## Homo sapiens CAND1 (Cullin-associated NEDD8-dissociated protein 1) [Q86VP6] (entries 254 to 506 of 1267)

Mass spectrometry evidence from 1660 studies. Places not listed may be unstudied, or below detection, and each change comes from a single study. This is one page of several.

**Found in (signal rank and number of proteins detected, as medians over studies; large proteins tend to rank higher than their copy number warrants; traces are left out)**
cortical plate	no. 190 of 2600 (1 study)
SGBS preadipocytes	no. 190 of 2600 (1 study)
PC-3 cells	no. 280 of 5800 (10 studies, middle half 240 to 580)
low-grade serous ovarian cancer cells	no. 220 of 3400 (1 study)
red blood cells	no. 82 of 490 (9 studies, middle half 62 to 90)
H226 cells	no. 210 of 3100 (1 study)
bone marrow plasma cells	no. 260 of 4900 (2 studies, 130 to 400)
H9 embryonic stem cells	no. 250 of 4600 (1 study)
Caco-2 cells	no. 250 of 4500 (7 studies, 120 to 1100)
HMy2.C1R cells	no. 330 of 7700 (1 study)
mammary xenograft tumor (Homo sapiens with Mus musculus)	no. 340 of 8100 (1 study)
LUHMES cells	no. 260 of 4700 (2 studies)
iris	no. 200 of 2800 (1 study)
ME-1 cells	no. 290 of 5800 (1 study)
A549 cells (Homo sapiens with Severe acute respiratory syndrome coronavirus 2)	no. 240 of 4100 (4 studies, 160 to 380)
ReN-derived astrocytes	no. 180 of 2300 (1 study)
dermal microvascular endothelial cells	no. 310 of 6700 (2 studies, 140 to 480)
air-liquid interface bronchial epithelial cultures (Homo sapiens with Rhinovirus C)	no. 170 of 1900 (1 study)
T47D cells	no. 250 of 4300 (8 studies, middle half 150 to 400)
pericytes (Homo sapiens with Human immunodeficiency virus 1 with Severe acute respiratory syndrome coronavirus 2)	no. 310 of 6500 (1 study)
CHLA-266 cells	no. 200 of 2700 (1 study)
HPAC cells	no. 250 of 4300 (2 studies, 130 to 370)
liver sinusoidal endothelial cells	no. 320 of 6800 (1 study)
HEK293 Flp-In cells	no. 360 of 8400 (1 study)
Jurkat cells	no. 300 of 5900 (18 studies, middle half 200 to 410)
prostate tumor xenograft	no. 150 of 1500 (1 study)
activated CD4+ T cells	no. 230 of 3400 (1 study)
UT-7 cells	no. 300 of 5900 (1 study)
iPSC-derived cardiac cells	no. 320 of 6800 (1 study)
SW480 and SW620 cells	no. 240 of 3700 (1 study)
KMS-34 cells	no. 270 of 4700 (1 study)
HCT116 cells	no. 290 of 5400 (31 studies, middle half 220 to 430)
RD cells	no. 350 of 7700 (2 studies, 280 to 420)
OCI-AML5 cells	no. 310 of 5900 (1 study)
breast tumor	no. 240 of 3700 (8 studies, middle half 180 to 470)
KG-1 cells	no. 310 of 6000 (1 study)
meibomian gland carcinoma cells	no. 250 of 3800 (1 study)
PL-21 cells	no. 310 of 5700 (1 study)
Patu-T cells	no. 210 of 2800 (1 study)
podocytes	no. 210 of 2700 (2 studies, 86 to 330)
dorsolateral prefrontal cortex	no. 220 of 2800 (1 study)
lymphoma cell lines	no. 390 of 9100 (1 study)
SK-N-BE(2) cells	no. 330 of 6600 (2 studies, 270 to 390)
H441 cells	no. 360 of 7600 (3 studies, 260 to 800)
PLB-985 cells	no. 320 of 5900 (1 study)
astrocytes (Homo sapiens with Severe acute respiratory syndrome coronavirus 2)	no. 310 of 5600 (1 study)
LN-229 cells	no. 180 of 2000 (2 studies, 180 to 190)
telencephalic organoids	no. 320 of 5900 (1 study)
A2780 cells	no. 320 of 6100 (4 studies, 260 to 490)
HEK293A cells	no. 270 of 4400 (1 study)
MNT-1 cells	no. 320 of 5800 (2 studies, 210 to 420)
SCaBER cells	no. 310 of 5400 (1 study)
cerebral cortex	no. 280 of 4600 (6 studies, 170 to 640)
QH cells	no. 250 of 3500 (1 study)
Kasumi-1 cells	no. 280 of 4500 (3 studies, 120 to 300)
DLD-1 cells	no. 270 of 4200 (8 studies, middle half 200 to 340)
myoblasts	no. 220 of 2700 (2 studies, 150 to 280)
HEK293T cells	no. 300 of 5100 (48 studies, middle half 190 to 430)
pancreatic tumor	no. 370 of 7600 (3 studies, 170 to 560)
tumor pericytes	no. 320 of 5600 (1 study)
AsPC-1 cells	no. 270 of 4000 (3 studies, 200 to 400)
astrocytes	no. 270 of 4000 (3 studies, 270 to 470)
NBL-S cells	no. 270 of 3900 (1 study)
umbilical cord blood	no. 200 of 2200 (1 study)
perirhinal cortex	no. 300 of 4900 (1 study)
HFE145 cells	no. 210 of 2400 (1 study)
cortical neurons	no. 200 of 2200 (1 study)
OE33 cells	no. 290 of 4600 (2 studies, 240 to 350)
pancreatic islets	no. 300 of 4700 (3 studies, 240 to 540)
HAP1 cells	no. 370 of 7000 (12 studies, middle half 210 to 410)
pericytes (Homo sapiens with Severe acute respiratory syndrome coronavirus 2)	no. 350 of 6500 (1 study)
cerebellar cortex	no. 150 of 1100 (2 studies, 120 to 180)
NT2 cells	no. 340 of 6100 (2 studies, 230 to 460)
brain microvascular endothelial cells	no. 310 of 4900 (5 studies, 250 to 850)
Hs 578T cells	no. 330 of 5600 (2 studies, 160 to 500)
CD4+ T cells	no. 320 of 5200 (4 studies, 250 to 1200)
SCC61 cells	no. 260 of 3300 (1 study)
astrocytes (Homo sapiens with Human immunodeficiency virus 1 with Severe acute respiratory syndrome coronavirus 2)	no. 330 of 5600 (1 study)
peripheral blood leukemia cells	no. 340 of 5600 (3 studies, 320 to 500)
ACH-3P cells	no. 230 of 2600 (1 study)
lung tumor	no. 310 of 4700 (5 studies, 120 to 870)
hepatocyte-like cells	no. 260 of 3300 (1 study)
LS174T cells	no. 310 of 4700 (2 studies, 290 to 320)
HUVEC	no. 350 of 6000 (7 studies, 190 to 700)
HBEC3-KT cells	no. 310 of 4600 (1 study)
brain organoids (Homo sapiens with Oropouche virus)	no. 330 of 5200 (1 study)
temporal cortex	no. 310 of 4800 (2 studies, 240 to 390)
kidney tubulointerstitium	no. 370 of 6800 (1 study)
BT40 cells	no. 310 of 4600 (1 study)
MelJuSo cells	no. 320 of 5000 (2 studies, 230 to 420)
RD cells (Homo sapiens with Enterovirus A71)	no. 230 of 2600 (1 study)
HUVEC-CS cells	no. 350 of 5900 (1 study)
pancreatic cancer cells	no. 360 of 6300 (3 studies, 320 to 510)
2-cell embryo	no. 360 of 6100 (1 study)
JJN-3 cells	no. 430 of 8400 (1 study)
CA1 region of hippocampus	no. 340 of 5300 (1 study)
peripheral blood leukocytes	no. 300 of 4100 (1 study)
neural progenitor cells	no. 360 of 5700 (5 studies, 140 to 500)
SeAx cells	no. 280 of 3500 (1 study)
Mast97 cells	no. 440 of 8700 (1 study)
gastric cancer cell lines	no. 410 of 7500 (1 study)
sperm	no. 240 of 2600 (9 studies, middle half 190 to 270)
hepatic stellate cells	no. 380 of 6400 (1 study)
H4 cells	no. 340 of 5100 (1 study)
HEK293T cells (Homo sapiens with Severe acute respiratory syndrome coronavirus 2)	no. 340 of 5200 (1 study)
granulosa cells	no. 300 of 4000 (4 studies, 190 to 580)
olfactory bulb	no. 260 of 3000 (2 studies, 160 to 370)
dermal lymphatic endothelial cells	no. 330 of 4600 (1 study)
U937 cells	no. 350 of 5400 (6 studies, 140 to 500)
blood	no. 150 of 950 (3 studies, 31 to 280)
CD3+ T cells	no. 270 of 3100 (1 study)
SW620 cells	no. 350 of 5000 (6 studies, 240 to 640)
prefrontal cortex	no. 200 of 1600 (3 studies, 200 to 220)
BxPC-3 cells	no. 280 of 3300 (3 studies, 280 to 640)
cerebellum	no. 300 of 3700 (5 studies, 81 to 430)
JSQ-3 cells	no. 280 of 3300 (1 study)
melanoma	no. 420 of 7300 (3 studies, 340 to 1100)
chronic lymphocytic leukemia cells	no. 300 of 3800 (3 studies, 89 to 400)
WI-38 cells	no. 250 of 2500 (1 study)
MM6 cells	no. 380 of 5900 (1 study)
hippocampus	no. 320 of 4100 (4 studies, 260 to 510)
Huh1 cells	no. 380 of 5900 (2 studies, 110 to 650)
ventricular zone	no. 250 of 2600 (1 study)
SW48 cells	no. 290 of 3400 (1 study)
MAST109 cells	no. 460 of 8700 (1 study)
blood platelets	no. 250 of 2600 (4 studies, 110 to 480)
SK-OV-3 cells	no. 330 of 4400 (4 studies, 110 to 750)
HPAF-II cells	no. 310 of 3800 (2 studies, 240 to 380)
adipocytes	no. 310 of 3700 (2 studies, 110 to 510)
BT-20 cells	no. 390 of 6000 (2 studies, 260 to 520)
trophectoderm-like cells	no. 470 of 8600 (1 study)
OCI-AML2 cells	no. 370 of 5200 (2 studies, 360 to 380)
myoblasts (Homo sapiens with Zika virus)	no. 290 of 3300 (1 study)
KCNR cells	no. 480 of 8700 (1 study)
pancreatic tumor epithelium	no. 290 of 3200 (1 study)
neuroepithelial stem cells	no. 290 of 3200 (1 study)
MM.1S cells	no. 380 of 5600 (8 studies, middle half 350 to 460)
Ramos cells	no. 340 of 4500 (5 studies, 170 to 540)
infected red blood cells (Plasmodium falciparum with Homo sapiens)	no. 220 of 1900 (1 study)
germinal vesicle oocytes	no. 400 of 6000 (1 study)
Ishikawa cells	no. 380 of 5400 (2 studies, 170 to 580)
colon mucosa	no. 320 of 3700 (4 studies, 270 to 410)
SW1463 cells	no. 480 of 8600 (1 study)
iPSC-derived cardiomyocytes	no. 360 of 4600 (8 studies, middle half 300 to 590)
HepAD38 cells	no. 350 of 4400 (1 study)
mesenchymal stem cells	no. 360 of 4800 (4 studies, 160 to 1300)
OCI-AML3 cells	no. 350 of 4300 (3 studies, 280 to 630)
MFM223 and MDA-MB-231 cells	no. 440 of 6900 (1 study)
frontal cortex	no. 320 of 3500 (6 studies, 110 to 490)
ARPE-19 cells	no. 430 of 6600 (2 studies, 240 to 620)
double-positive cells	no. 410 of 5800 (1 study)
EA.hy926 cells	no. 480 of 7900 (2 studies, 350 to 600)
LM3 cells	no. 390 of 5300 (1 study)
Calu-3 cells	no. 460 of 7400 (2 studies, 380 to 540)
EGI-1 cells	no. 410 of 5800 (1 study)
LX-2 cells	no. 460 of 7300 (2 studies, 420 to 510)
honeycomb cyst airway	no. 320 of 3500 (1 study)
fibroblasts	no. 410 of 5700 (6 studies, 130 to 1000)
patient-derived glioblastoma cells	no. 350 of 4100 (1 study)
ChiPS4 cells	no. 340 of 3900 (1 study)
articular chondrocytes	no. 470 of 7200 (1 study)
temporal lobe	no. 340 of 3800 (1 study)
acute myeloid leukemia cells	no. 360 of 4300 (1 study)
conventional CD4+ T cells	no. 300 of 3000 (1 study)
C1R cells	no. 260 of 2200 (1 study)
blastocyst	no. 420 of 5800 (1 study)
SKM-1 cells	no. 430 of 6000 (1 study)
bronchial epithelial cells (Homo sapiens with Severe acute respiratory syndrome-related coronavirus)	no. 410 of 5400 (1 study)
OMM2.3 cells	no. 320 of 3300 (1 study)
SK-BR-3 cells	no. 420 of 5600 (3 studies, 64 to 970)
bronchial epithelial cells (Homo sapiens with Severe acute respiratory syndrome coronavirus 2)	no. 410 of 5400 (1 study)
Mono-Mac-6 cells	no. 440 of 6000 (1 study)
intestinal organoid monolayers (Homo sapiens with microbial community)	no. 450 of 6300 (1 study)
JeKo-1 cells	no. 420 of 5500 (1 study)
neurons	no. 430 of 5800 (1 study)
PL45 cells	no. 280 of 2500 (1 study)
DU145 cells	no. 450 of 6200 (2 studies, 240 to 650)
substantia nigra	no. 320 of 3200 (4 studies, 100 to 410)
foreskin fibroblasts	no. 310 of 3000 (3 studies, 180 to 530)
dental pulp stem cells	no. 370 of 4400 (1 study)
cartilage chondrocytes	no. 320 of 3100 (1 study)
bone marrow mesenchymal progenitor cells	no. 340 of 3500 (1 study)
lens	no. 170 of 880 (2 studies, 150 to 190)
HL-60 cells	no. 390 of 4600 (6 studies, 210 to 1400)
bone marrow stromal cells	no. 310 of 2800 (2 studies, 220 to 390)
nasal mucosa	no. 290 of 2400 (2 studies, 130 to 440)
PC-3 and PC-3M cells	no. 300 of 2600 (1 study)
Panc-1 cells	no. 440 of 5600 (8 studies, middle half 360 to 510)
colorectal tumor	no. 370 of 4000 (5 studies, 230 to 980)
NCI-H838 cells	no. 330 of 3100 (1 study)
hESC-derived organoids	no. 490 of 7200 (1 study)
adipose tissue mast cells	no. 320 of 3000 (1 study)
CD34+ bone marrow cells	no. 380 of 4100 (1 study)
striatum	no. 170 of 840 (1 study)
A1847 cells	no. 390 of 4400 (1 study)
trophectoderm stem cells	no. 320 of 3000 (1 study)
pluripotent stem cells	no. 440 of 5600 (1 study)
brown adipocytes	no. 330 of 3100 (1 study)
kidney organoids	no. 370 of 3800 (2 studies, 360 to 370)
tumor interstitial fluid	no. 220 of 1400 (2 studies, 99 to 340)
BE(2)-C cells	no. 440 of 5400 (2 studies, 240 to 630)
U2OS cells	no. 430 of 5200 (18 studies, middle half 310 to 700)
iPSC-derived cardiomyocyte differentiation culture	no. 390 of 4400 (1 study)
SK-N-SH cells (Homo sapiens with Japanese encephalitis virus)	no. 340 of 3200 (1 study)
Huh7 cells	no. 480 of 6500 (14 studies, middle half 220 to 770)
regulatory T cells	no. 330 of 3100 (1 study)
parietal cortex	no. 360 of 3700 (1 study)
skin	no. 350 of 3400 (11 studies, middle half 320 to 540)
iPSC-derived astrocytes	no. 500 of 6800 (4 studies, 450 to 550)
bone marrow mesenchymal stromal cells	no. 420 of 4800 (2 studies, 180 to 660)
cerebellar white matter	no. 180 of 890 (1 study)
DAOY cells	no. 470 of 5900 (2 studies, 430 to 500)
MDA-MB-415 cells	no. 380 of 4000 (1 study)
cancer-associated fibroblasts	no. 500 of 6700 (2 studies, 210 to 780)
A549-ACE2 cells (Homo sapiens with Severe acute respiratory syndrome-related coronavirus)	no. 460 of 5700 (1 study)
NIH:OVCAR-3 cells	no. 430 of 4900 (1 study)
NCI-H23 cells	no. 450 of 5400 (2 studies, 440 to 460)
C-33 A cells	no. 230 of 1400 (1 study)
motor cortex	no. 340 of 3000 (1 study)
frontal lobe	no. 340 of 3000 (1 study)
pancreas	no. 370 of 3600 (6 studies, 220 to 830)
HT-29 cells	no. 520 of 7100 (6 studies, 300 to 1200)
subplate	no. 180 of 830 (1 study)
anterior lens capsule	no. 460 of 5500 (1 study)
OCI cells	no. 330 of 2900 (1 study)
colon cancer cells	no. 490 of 6100 (1 study)
medulla oblongata	no. 340 of 2900 (1 study)
A375R cells	no. 470 of 5600 (1 study)
low-density neutrophils	no. 360 of 3200 (1 study)
bronchial epithelial cells	no. 390 of 3700 (3 studies, 320 to 740)
skin fibroblasts	no. 410 of 4100 (9 studies, middle half 260 to 560)
THP-1 cells (Homo sapiens with Semliki Forest virus)	no. 450 of 4900 (1 study)
colon submucosa/wall	no. 350 of 3000 (1 study)
skin mast cells	no. 340 of 2900 (1 study)
colorectal adenoma	no. 460 of 5200 (2 studies, 280 to 650)
glioblastoma cells	no. 390 of 3600 (7 studies, 97 to 440)
OVSAHO cells	no. 460 of 5000 (1 study)
mural thrombus	no. 270 of 1700 (1 study)
OSU-CLL cells	no. 190 of 840 (1 study)
SK-N-SH cells	no. 370 of 3300 (1 study)
786-O cells	no. 260 of 1600 (1 study)
IGROV1 cells	no. 470 of 5200 (1 study)
SK-N-SH cells (Homo sapiens with West Nile virus)	no. 370 of 3200 (1 study)
teratoma	no. 380 of 3400 (1 study)
exocrine pancreas parenchyma	no. 330 of 2500 (1 study)
aortic smooth muscle cells	no. 480 of 5300 (1 study)
epidermis of skin equivalent	no. 400 of 3700 (1 study)
Hs68 cells	no. 220 of 1200 (1 study)
trophoblast stem cells	no. 480 of 5200 (2 studies, 170 to 780)
HFF-1 cells	no. 460 of 4700 (4 studies, 190 to 560)
NCH82 cells	no. 340 of 2600 (1 study)
MDA-MB-231 cells	no. 430 of 4200 (39 studies, middle half 270 to 580)
Huh7 cells (Homo sapiens with Severe acute respiratory syndrome coronavirus 2)	no. 520 of 5900 (2 studies, 190 to 840)